Title: Homo sapiens ADAMTS12 A disintegrin and metalloproteinase with thrombospondin motifs 12 [P58397]

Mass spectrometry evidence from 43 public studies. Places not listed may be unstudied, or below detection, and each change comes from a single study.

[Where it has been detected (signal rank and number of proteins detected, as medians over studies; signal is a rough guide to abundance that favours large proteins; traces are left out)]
lentoid bodies: no. 2200 of 8700 (1 study)
MO3.13 cells: no. 1000 of 1700 (1 study)
iPSC-derived cardiomyocytes: no. 2500 of 6300 (2 studies, 2200 to 2700)
mesenchymal stem cells: no. 2700 of 6800 (1 study)
head and neck squamous cell carcinoma tumor: no. 3500 of 9200 (1 study)
germinal vesicle oocytes: no. 3200 of 6000 (1 study)
dermal fibroblasts: no. 3200 of 5800 (2 studies, 2800 to 3600)
hESC-derived organoids: no. 3600 of 7200 (1 study)
2-cell embryo: no. 3400 of 6100 (1 study)
ARPE-19 cells: no. 4100 of 8300 (1 study)
hepatic stellate cells: no. 3600 of 6400 (1 study)
pancreatic tumor: no. 4400 of 8200 (2 studies, 3900 to 4900)
cultured adipocytes: no. 3800 of 6000 (1 study)
blastocyst: no. 3800 of 5800 (1 study)
cholangiocytes: no. 4600 of 7500 (1 study)
hTERT RPE-1 cells: no. 4500 of 7100 (1 study)
placenta barrier model: no. 4600 of 7000 (1 study)
U2OS cells: no. 5000 of 8000 (1 study)
iPSC-derived cardiac cells: no. 4600 of 6800 (1 study)
IMR-90 cells: no. 5000 of 7500 (1 study)

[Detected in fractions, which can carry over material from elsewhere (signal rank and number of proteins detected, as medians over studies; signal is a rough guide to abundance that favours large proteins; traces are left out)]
hTERT-RPE1 cells, culture medium: no. 46 of 540 (1 study)
cardiac progenitor cells, extracellular vesicles: no. 98 of 1100 (1 study)
mesenchymal stem cells, culture medium: no. 230 of 950 (1 study)
ASC52telo cells, extracellular vesicles: no. 730 of 3700 (1 study)
myotubes, culture medium: no. 600 of 2500 (1 study)
mesenchymal stromal cells, extracellular vesicles: no. 610 of 2200 (1 study)
iPSC-derived cardiac fibroblast matrix, decellularized extracellular matrix: no. 1700 of 5700 (1 study)

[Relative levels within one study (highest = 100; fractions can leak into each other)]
HCC1937 cells 100, BT-549 cells 95, HCC1187 cells 69, HCC1569 cells 45, down to LCC2 cells 26
RPE1 cells 100, U2OS cells 64, HEK293T cells 6, HCT116 cells 5

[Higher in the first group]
ITM2B knockdown vs control, in migrasomes purified from human 786-O renal carcinoma cells: 1.5x (n=3)
embryoid body differentiation vs undifferentiated stem cells, in embryoid bodies differentiated from human H9 embryonic stem cells vs human H9 embryonic stem cells: 1.4x (n=3)
embryoid body differentiation vs undifferentiated stem cells, in embryoid bodies differentiated from human HS980 embryonic stem cells vs human HS980 embryonic stem cells: 1.7x (n=3)
serum starvation (0.01% FBS, 1 day) vs complete medium, in proliferative early-passage human IMR90 lung fibroblasts: 1.8x (n=3)
iPSC-derived endothelial cells (day 21) vs undifferentiated iPSCs, in human iPSC-derived endothelial cells vs human induced pluripotent stem cells: quantified only in iEC (n=3)
day 11 of differentiation vs day 0 iPSCs, in human Ff-I01 iPSCs differentiated into hepatocyte-like cells in 2D culture: 3.8x (n=3)
day 13 of differentiation vs day 0 iPSCs, in human Ff-I01 iPSCs differentiated into hepatocyte-like cells in 2D culture: 2.5x (n=3)
palbociclib 6 days vs 2 days, in human RPE1 cells arrested in G1 with palbociclib: 1.4x (n=3)
palbociclib alone (enlarged) vs palbociclib plus Torin1 for 6 days, in human RPE1 cells arrested in G1 with palbociclib: 2.1x (n=3)
enlarged cells vs contact-inhibited cells, both in palbociclib for 6 days, in human RPE1 cells arrested in G1 with palbociclib: 1.4x (n=3)
rosiglitazone vs DMSO (4 days), in in vitro differentiated human SGBS adipocytes: 2.6x (n=4)
10 µM TBBPS vs DMSO (4 days), in in vitro differentiated human SGBS adipocytes: 2x (n=4)
10 µM TCBPS vs DMSO (4 days), in in vitro differentiated human SGBS adipocytes: 1.6x (n=4)
rosiglitazone vs DMSO (8 days), in in vitro differentiated human SGBS adipocytes: 2.1x (n=3)
10 µM TBBPS vs DMSO (8 days), in in vitro differentiated human SGBS adipocytes: 1.7x (n=4)

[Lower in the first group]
term vs second trimester gestation, in extracellular vesicles isolated from human amniotic fluid: quantified only in Second trimester (n=6)
Torin plus ATR inhibitor vs Torin alone, in cultured human cells (FamC set): 1.4x (n=4)
Torin vs DMSO, in cultured human cells (FamB set): 1.7x (n=4)
Torin plus ATR inhibitor vs Torin alone, in cultured human cells (FamB set): 1.5x (n=4)
14 days of differentiation (PBS) vs undifferentiated, in human neural stem cells differentiated in culture for 14 days vs human neural stem cells in culture: 3.7x (n=3)
erdafitinib-resistant vs parental, in human JMSU1 bladder cancer cells: 1.5x (n=3)
SHP099 vs DMSO, in conditioned medium of human pancreatic stellate cells: 1.8x (n=3)
10 µM TBBPA vs DMSO (8 days), in in vitro differentiated human SGBS adipocytes: 1.6x (n=4)

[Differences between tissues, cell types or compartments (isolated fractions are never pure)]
CAF secretome vs colorectal cancer cell secretome, in Homo sapiens culture medium: 1.5x higher (n=9)
P1 subpopulation vs unfractionated bulk sEVs, in Homo sapiens cardiac progenitor cells extracellular vesicles: 8.2x lower (n=4)
P1 vs P2 subpopulation, in small extracellular vesicles from human cardiac progenitor cell cultures, SEC-separated: 10x lower (n=4)
P3 vs P2 subpopulation, in small extracellular vesicles from human cardiac progenitor cell cultures, SEC-separated: 1.7x lower (n=4)
hepatic stellate cells vs hepatocytes, in Homo sapiens: quantified only in Stellate cells (n=3)

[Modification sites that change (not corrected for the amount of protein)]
S609 and/or T613 and/or Y616 phosphorylation (P58397): DYRK1A(WT)-SFB overexpression vs parental, in human RPE-1 retinal pigment epithelial cells: 2.3x higher (n=4)
S609 and/or T613 and/or Y616 phosphorylation (P58397): kinase-dead DYRK1A(K188R)-SFB vs wild-type DYRK1A-SFB overexpression, in human RPE-1 retinal pigment epithelial cells: 2.3x lower (n=4)